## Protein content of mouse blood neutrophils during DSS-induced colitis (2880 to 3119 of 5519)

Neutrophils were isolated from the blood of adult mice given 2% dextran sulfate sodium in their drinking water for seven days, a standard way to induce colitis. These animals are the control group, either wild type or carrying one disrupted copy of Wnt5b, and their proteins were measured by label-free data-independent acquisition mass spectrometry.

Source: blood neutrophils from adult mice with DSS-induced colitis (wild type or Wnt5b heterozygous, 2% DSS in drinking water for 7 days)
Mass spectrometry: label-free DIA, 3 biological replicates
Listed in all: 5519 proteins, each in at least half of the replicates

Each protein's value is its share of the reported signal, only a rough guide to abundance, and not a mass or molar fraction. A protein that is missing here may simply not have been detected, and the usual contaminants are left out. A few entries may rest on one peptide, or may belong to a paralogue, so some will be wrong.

2880. Reps1 RalBP1-associated Eps domain-containing protein 1 | 22 ppm
2881. Runx1 Runt-related transcription factor 1 | 22 ppm
2882. Nsd3 Histone-lysine N-methyltransferase NSD3 | 22 ppm
2883. Nup133 Nuclear pore complex protein Nup133 | 22 ppm
2884. IntS13 Integrator complex subunit 13 | 22 ppm
2885. Dok2 Docking protein 2 | 22 ppm
2886. Mepce 7SK snRNA methylphosphate capping enzyme | 22 ppm
2887. Nceh1 Neutral cholesterol ester hydrolase 1 | 22 ppm
2888. Unc45a Protein unc-45 homolog A | 22 ppm
2889. Cd38 ADP-ribosyl cyclase/cyclic ADP-ribose hydrolase 1 | 22 ppm
2890. Lactb2 Endoribonuclease LACTB2 | 22 ppm
2891. Tpcn1 Two pore calcium channel protein 1 | 22 ppm
2892. Ptp4a1 Protein tyrosine phosphatase type IVA 1 | 21 ppm
2893. Pola2 DNA polymerase alpha subunit B | 21 ppm
2894. Stub1 E3 ubiquitin-protein ligase CHIP | 21 ppm
2895. Emc8 ER membrane protein complex subunit 8 | 21 ppm
2896. Mad1l1 Mitotic spindle assembly checkpoint protein MAD1 | 21 ppm
2897. Exosc3 Exosome complex component RRP40 | 21 ppm
2898. Mia2 Melanoma inhibitory activity protein 2 | 21 ppm
2899. Zw10 Centromere/kinetochore protein zw10 homolog | 21 ppm
2900. Gabpb1 GA-binding protein subunit beta-1 | 21 ppm
2901. Xylt1 Xylosyltransferase 1 | 21 ppm
2902. Ube4a Ubiquitin conjugation factor E4 A | 21 ppm
2903. Ankrd28 Serine/threonine-protein phosphatase 6 regulatory ankyrin repeat subunit A | 21 ppm
2904. Ube2v2 Ubiquitin-conjugating enzyme E2 variant 2 | 21 ppm
2905. Acy1 Aminoacylase-1 | 21 ppm
2906. Usp25 Ubiquitin carboxyl-terminal hydrolase 25 | 21 ppm
2907. D8Ertd738e Leydig cell tumor 10 kDa protein homolog | 21 ppm
2908. Gmeb2 Glucocorticoid modulatory element-binding protein 2 | 21 ppm
2909. Slmap Sarcolemmal membrane-associated protein | 21 ppm
2910. Rabep2 Rab GTPase-binding effector protein 2 | 21 ppm
2911. Zc3h15 Zinc finger CCCH domain-containing protein 15 | 21 ppm
2912. Slc4a2 Anion exchange protein 2 | 21 ppm
2913. Brcc3 Lys-63-specific deubiquitinase BRCC36 | 21 ppm
2914. Abcb10 ATP-binding cassette sub-family B member 10, mitochondrial | 21 ppm
2915. Npepl1 Probable aminopeptidase NPEPL1 | 21 ppm
2916. Thap11 THAP domain-containing protein 11 | 21 ppm
2917. Bphl Serine hydrolase BPHL | 21 ppm
2918. Serpina1b Alpha-1-antitrypsin 1-2 | 21 ppm
2919. Polr2i DNA-directed RNA polymerase II subunit RPB9 | 21 ppm
2920. Hspbp1 Hsp70-binding protein 1 | 21 ppm
2921. Zfp36l1 mRNA decay activator protein ZFP36L1 | 21 ppm
2922. Luc7l Putative RNA-binding protein Luc7-like 1 | 21 ppm
2923. Isg20 Interferon-stimulated gene 20 kDa protein | 21 ppm
2924. Rheb GTP-binding protein Rheb | 21 ppm
2925. Pold1 DNA polymerase delta catalytic subunit | 21 ppm
2926. Nudt16 U8 snoRNA-decapping enzyme | 21 ppm
2927. Dmap1 DNA methyltransferase 1-associated protein 1 | 21 ppm
2928. Ftl1 Ferritin light chain 1 | 21 ppm
2929. Cib1 Calcium and integrin-binding protein 1 | 21 ppm
2930. Os9 Protein OS-9 | 21 ppm
2931. Abcd3 ATP-binding cassette sub-family D member 3 | 21 ppm
2932. Map1lc3b Microtubule-associated protein 1 light chain 3 beta | 21 ppm
2933. Slc39a7 Zinc transporter SLC39A7 | 21 ppm
2934. Rtf1 RNA polymerase-associated protein RTF1 homolog | 21 ppm
2935. Cant1 Soluble calcium-activated nucleotidase 1 | 21 ppm
2936. Agfg2 Arf-GAP domain and FG repeat-containing protein 2 | 21 ppm
2937. Decr1 2,4-dienoyl-CoA reductase [(3E)-enoyl-CoA-producing], mitochondrial | 21 ppm
2938. Sltm SAFB-like transcription modulator | 21 ppm
2939. Nup58 Nucleoporin p58/p45 | 21 ppm
2940. Kcmf1 E3 ubiquitin-protein ligase KCMF1 | 21 ppm
2941. Usp8 Ubiquitin carboxyl-terminal hydrolase 8 | 21 ppm
2942. Tbc1d9b TBC1 domain family member 9B | 21 ppm
2943. Vps16 Vacuolar protein sorting-associated protein 16 homolog | 21 ppm
2944. Rnf20 E3 ubiquitin-protein ligase BRE1A | 21 ppm
2945. Pdzd8 PDZ domain-containing protein 8 | 21 ppm
2946. Tm6sf1 Transmembrane 6 superfamily member 1 | 21 ppm
2947. Trappc12 Trafficking protein particle complex subunit 12 | 21 ppm
2948. Uprt Uracil phosphoribosyltransferase homolog | 21 ppm
2949. Chst12 Carbohydrate sulfotransferase 12 | 20 ppm
2950. Tubal3 Tubulin alpha chain-like 3 | 20 ppm
2951. Pbrm1 Protein polybromo-1 | 20 ppm
2952. Txlna Alpha-taxilin | 20 ppm
2953. Pip4k2a Phosphatidylinositol 5-phosphate 4-kinase type-2 alpha | 20 ppm
2954. Myl9 Myosin regulatory light polypeptide 9 | 20 ppm
2955. Samm50 Sorting and assembly machinery component 50 homolog | 20 ppm
2956. Edc3 Enhancer of mRNA-decapping protein 3 | 20 ppm
2957. Vps4a Vacuolar protein sorting-associated protein 4A | 20 ppm
2958. Cirbp Cold-inducible RNA-binding protein | 20 ppm
2959. Atp2c1 Calcium-transporting ATPase type 2C member 1 | 20 ppm
2960. Atp6v1g2 V-type proton ATPase subunit G 2 | 20 ppm
2961. Taf5 Transcription initiation factor TFIID subunit 5 | 20 ppm
2962. Fxr1 RNA-binding protein FXR1 | 20 ppm
2963. Pycr2 Pyrroline-5-carboxylate reductase 2 | 20 ppm
2964. Pole3 DNA polymerase epsilon subunit 3 | 20 ppm
2965. Myd88 Myeloid differentiation primary response protein MyD88 | 20 ppm
2966. Thyn1 Thymocyte nuclear protein 1 | 20 ppm
2967. Anks1a Ankyrin repeat and SAM domain-containing protein 1A | 20 ppm
2968. Papola Poly(A) polymerase alpha | 20 ppm
2969. Znf330 Zinc finger protein 330 | 20 ppm
2970. Clec4e C-type lectin domain family 4 member E | 20 ppm
2971. Snf8 Vacuolar-sorting protein SNF8 | 20 ppm
2972. Ggt5 Glutathione hydrolase 5 proenzyme | 20 ppm
2973. Slc66a3 Solute carrier family 66 member 3 | 20 ppm
2974. Cnot9 CCR4-NOT transcription complex subunit 9 | 20 ppm
2975. Cfl2 Cofilin-2 | 20 ppm
2976. Rnf25 E3 ubiquitin-protein ligase RNF25 | 20 ppm
2977. Ndufa2 NADH dehydrogenase [ubiquinone] 1 alpha subcomplex subunit 2 | 20 ppm
2978. Eefsec Selenocysteine-specific elongation factor | 20 ppm
2979. Mbd1 Methyl-CpG-binding domain protein 1 | 20 ppm
2980. Mdp1 Magnesium-dependent phosphatase 1 | 20 ppm
2981. Nt5e 5'-nucleotidase | 20 ppm
2982. Ntpcr Cancer-related nucleoside-triphosphatase homolog | 20 ppm
2983. Mau2 MAU2 chromatid cohesion factor homolog | 20 ppm
2984. Eny2 Transcription and mRNA export factor ENY2 | 20 ppm
2985. Zc3h14 Zinc finger CCCH domain-containing protein 14 | 20 ppm
2986. Gnl1 Guanine nucleotide-binding protein-like 1 | 20 ppm
2987. Zzef1 Zinc finger ZZ-type and EF-hand domain-containing protein 1 | 20 ppm
2988. Csnk2a2 Casein kinase II subunit alpha' | 20 ppm
2989. Agpat1 1-acyl-sn-glycerol-3-phosphate acyltransferase alpha | 20 ppm
2990. Lrrc57 Leucine-rich repeat-containing protein 57 | 20 ppm
2991. Slc35b2 Adenosine 3'-phospho 5'-phosphosulfate transporter 1 | 20 ppm
2992. Clec4a C-type lectin domain family 4 member A | 20 ppm
2993. Nup62 Nuclear pore glycoprotein p62 | 20 ppm
2994. Spr Sepiapterin reductase | 20 ppm
2995. Ndufb3 NADH dehydrogenase [ubiquinone] 1 beta subcomplex subunit 3 | 20 ppm
2996. Mff Mitochondrial fission factor | 20 ppm
2997. Ube2r2 Ubiquitin-conjugating enzyme E2 R2 | 20 ppm
2998. Polr2g DNA-directed RNA polymerase II subunit RPB7 | 20 ppm
2999. Abcf3 ATP-binding cassette sub-family F member 3 | 20 ppm
3000. Cetn1 Centrin-1 | 20 ppm
3001. Dffa DNA fragmentation factor subunit alpha | 20 ppm
3002. Oard1 ADP-ribose glycohydrolase OARD1 | 20 ppm
3003. Nfyb Nuclear transcription factor Y subunit beta | 20 ppm
3004. Cmtm7 CKLF-like MARVEL transmembrane domain-containing protein 7 | 20 ppm
3005. Ctr9 RNA polymerase-associated protein CTR9 homolog | 20 ppm
3006. Nop10 H/ACA ribonucleoprotein complex subunit 3 | 20 ppm
3007. Rwdd1 RWD domain-containing protein 1 | 20 ppm
3008. Dynll2 Dynein light chain 2, cytoplasmic | 20 ppm
3009. Txnrd2 Thioredoxin reductase 2, mitochondrial | 20 ppm
3010. Klhdc4 Kelch domain-containing protein 4 | 20 ppm
3011. Srgap2 SLIT-ROBO Rho GTPase-activating protein 2 | 20 ppm
3012. Dctn5 Dynactin subunit 5 | 20 ppm
3013. Rgl2 Ral guanine nucleotide dissociation stimulator-like 2 | 20 ppm
3014. Pan2 PAN2-PAN3 deadenylation complex catalytic subunit Pan2 | 20 ppm
3015. Rasa3 Ras GTPase-activating protein 3 | 20 ppm
3016. Col3a1 Collagen alpha-1(III) chain | 20 ppm
3017. Syap1 Synapse-associated protein 1 | 20 ppm
3018. Trrap Transformation/transcription domain-associated protein | 20 ppm
3019. Gpaa1 GPI-anchor transamidase component GPAA1 | 20 ppm
3020. Cnot3 CCR4-NOT transcription complex subunit 3 | 20 ppm
3021. Cbr1 Carbonyl reductase [NADPH] 1 | 20 ppm
3022. Crnkl1 Crooked neck-like protein 1 | 20 ppm
3023. Ss18 Protein SSXT | 20 ppm
3024. Spin1 Spindlin-1 | 20 ppm
3025. Npm3 Nucleoplasmin-3 | 20 ppm
3026. Cyb5r1 NADH-cytochrome b5 reductase 1 | 20 ppm
3027. Psmd10 26S proteasome non-ATPase regulatory subunit 10 | 20 ppm
3028. Ndufb2 NADH dehydrogenase [ubiquinone] 1 beta subcomplex subunit 2, mitochondrial | 20 ppm
3029. Ighg1 Ig gamma-1 chain C region secreted form | 20 ppm
3030. Srfbp1 Serum response factor-binding protein 1 | 20 ppm, found in 2 of 3
3031. Tubgcp6 Gamma-tubulin complex component 6 | 20 ppm
3032. Tmem120a Transmembrane protein 120A | 20 ppm
3033. Zfpl1 Zinc finger protein-like 1 | 20 ppm
3034. Yipf5 Protein YIPF5 | 20 ppm
3035. Arl11 ADP-ribosylation factor-like protein 11 | 20 ppm
3036. Gp1ba Platelet glycoprotein Ib alpha chain | 20 ppm
3037. Nup43 Nucleoporin Nup43 | 20 ppm
3038. Csf3r Granulocyte colony-stimulating factor receptor | 19 ppm
3039. Paip1 Polyadenylate-binding protein-interacting protein 1 | 19 ppm
3040. Rhoc Rho-related GTP-binding protein RhoC | 19 ppm
3041. Clec7a C-type lectin domain family 7 member A | 19 ppm
3042. Dnajc10 DnaJ homolog subfamily C member 10 | 19 ppm
3043. Nudcd1 NudC domain-containing protein 1 | 19 ppm
3044. Mospd2 Motile sperm domain-containing protein 2 | 19 ppm
3045. Ifi30 Gamma-interferon-inducible lysosomal thiol reductase | 19 ppm
3046. Akap8 A-kinase anchor protein 8 | 19 ppm
3047. Snrpf Small nuclear ribonucleoprotein F | 19 ppm
3048. Commd3 COMM domain-containing protein 3 | 19 ppm
3049. Macf1 Microtubule-actin cross-linking factor 1, isoforms 1/2/3/4 | 19 ppm
3050. Exosc9 Exosome complex component RRP45 | 19 ppm
3051. Sar1a Small COPII coat GTPase SAR1A | 19 ppm
3052. Pld3 5'-3' exonuclease PLD3 | 19 ppm
3053. Vps35l VPS35 endosomal protein-sorting factor-like | 19 ppm
3054. Pxylp1 2-phosphoxylose phosphatase 1 | 19 ppm
3055. Rhbdf2 Inactive rhomboid protein 2 | 19 ppm
3056. Tradd Tumor necrosis factor receptor type 1-associated DEATH domain protein | 19 ppm
3057. Pgam5 Serine/threonine-protein phosphatase PGAM5, mitochondrial | 19 ppm
3058. Washc5 WASH complex subunit 5 | 19 ppm
3059. Map3k5 Mitogen-activated protein kinase kinase kinase 5 | 19 ppm
3060. Tbcel Tubulin-specific chaperone cofactor E-like protein | 19 ppm
3061. Cul4a Cullin-4A | 19 ppm
3062. Galk2 N-acetylgalactosamine kinase | 19 ppm
3063. Dennd3 DENN domain-containing protein 3 | 19 ppm
3064. Efr3a Protein EFR3 homolog A | 19 ppm
3065. Exosc5 Exosome complex component RRP46 | 19 ppm
3066. Svip Small VCP/p97-interacting protein | 19 ppm
3067. Wdr33 pre-mRNA 3' end processing protein WDR33 | 19 ppm
3068. Timm10 Mitochondrial import inner membrane translocase subunit Tim10 | 19 ppm
3069. Tnip1 TNFAIP3-interacting protein 1 | 19 ppm
3070. Rwdd4 RWD domain-containing protein 4 | 19 ppm
3071. Ik Protein Red | 19 ppm
3072. Pdlim1 PDZ and LIM domain protein 1 | 19 ppm
3073. Htatsf1 17S U2 SnRNP complex component HTATSF1 | 19 ppm
3074. Tyms Thymidylate synthase | 19 ppm
3075. Ahsg Alpha-2-HS-glycoprotein | 19 ppm
3076. Trappc13 Trafficking protein particle complex subunit 13 | 19 ppm
3077. Asf1a Histone chaperone ASF1A | 19 ppm
3078. Gale UDP-glucose 4-epimerase | 19 ppm
3079. Atrx Transcriptional regulator ATRX | 19 ppm
3080. Nedd4l E3 ubiquitin-protein ligase NEDD4-like | 19 ppm
3081. Dis3 Exosome complex exonuclease RRP44 | 19 ppm
3082. Nosip Nitric oxide synthase-interacting protein | 19 ppm
3083. Dock10 Dedicator of cytokinesis protein 10 | 19 ppm
3084. Commd4 COMM domain-containing protein 4 | 19 ppm
3085. Ndufab1 Acyl carrier protein, mitochondrial | 19 ppm
3086. Ep300 Histone acetyltransferase p300 | 19 ppm
3087. Naa16 N-alpha-acetyltransferase 16, NatA auxiliary subunit | 19 ppm
3088. Herc2 E3 ubiquitin-protein ligase HERC2 | 19 ppm
3089. Borcs6 BLOC-1-related complex subunit 6 | 19 ppm
3090. Sfswap Splicing factor, suppressor of white-apricot homolog | 19 ppm
3091. Rab5a Ras-related protein Rab-5A | 19 ppm
3092. Meaf6 Chromatin modification-related protein MEAF6 | 19 ppm
3093. Abca13 ATP-binding cassette sub-family A member 13 | 19 ppm
3094. Wtap Pre-mRNA-splicing regulator WTAP | 19 ppm
3095. Znf22 Zinc finger protein 22 | 19 ppm
3096. Pon2 Serum paraoxonase/arylesterase 2 | 19 ppm
3097. Gtf2a2 Transcription initiation factor IIA subunit 2 | 19 ppm
3098. Tor1b Torsin-1B | 19 ppm
3099. Tsc22d3 TSC22 domain family protein 3 | 19 ppm
3100. Ndufb7 NADH dehydrogenase [ubiquinone] 1 beta subcomplex subunit 7 | 19 ppm
3101. Mtmr2 Phosphatidylinositol-3,5-bisphosphate 3-phosphatase MTMR2 | 19 ppm
3102. Yipf4 Protein YIPF4 | 19 ppm
3103. Dgka Diacylglycerol kinase alpha | 19 ppm
3104. Sctr Secretin receptor | 19 ppm
3105. Syne3 Nesprin-3 | 19 ppm
3106. Atp1a3 Sodium/potassium-transporting ATPase subunit alpha-3 | 19 ppm
3107. Zfyve27 Protrudin | 19 ppm
3108. Cep170 Centrosomal protein of 170 kDa | 19 ppm
3109. Mtx1 Metaxin-1 | 18 ppm
3110. Apoa2 Apolipoprotein A-II | 18 ppm
3111. Ppie Peptidyl-prolyl cis-trans isomerase E | 18 ppm
3112. Dnah1 Dynein axonemal heavy chain 1 | 18 ppm
3113. Tacc1 Transforming acidic coiled-coil-containing protein 1 | 18 ppm
3114. Tnpo2 Transportin-2 | 18 ppm
3115. Psme3ip1 PSME3-interacting protein | 18 ppm
3116. Micu1 Calcium uptake protein 1, mitochondrial | 18 ppm
3117. Cnpy3 Protein canopy homolog 3 | 18 ppm
3118. Zfand6 AN1-type zinc finger protein 6 | 18 ppm
3119. Ndufs6 NADH dehydrogenase [ubiquinone] iron-sulfur protein 6, mitochondrial | 18 ppm